## CELE_T10H9.8, EF-hand domain-containing protein, Caenorhabditis elegans

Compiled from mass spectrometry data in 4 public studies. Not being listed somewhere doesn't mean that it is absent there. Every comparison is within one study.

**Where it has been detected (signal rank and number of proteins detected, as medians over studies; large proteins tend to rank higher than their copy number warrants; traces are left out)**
young adult | no. 3300 of 4900 (1 study)

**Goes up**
UV-B (60 mJ/cm2, 6 h) vs mock treatment, in whole L1 larvae of Caenorhabditis elegans (wild type N2): 1.6-fold (n=5)
UV-B (60 mJ/cm2, 6 h) vs mock treatment, in whole L1 larvae of Caenorhabditis elegans lin-52(n771) mutants: 1.6-fold (n=5)
day 5 vs day 1 of adulthood, wild type, in whole adult C. elegans worms: 1.6-fold (n=4)
daf-2(e1370) vs wild type, both at day 15 of adulthood, in whole adult C. elegans worms: 3.5-fold (n=4)
200 µg/mL silica nanoparticles vs water mock control, in whole 4-day-old adult Caenorhabditis elegans EG1285 unc-47p::GFP GABAergic reporter worms: 2.7-fold (n=6)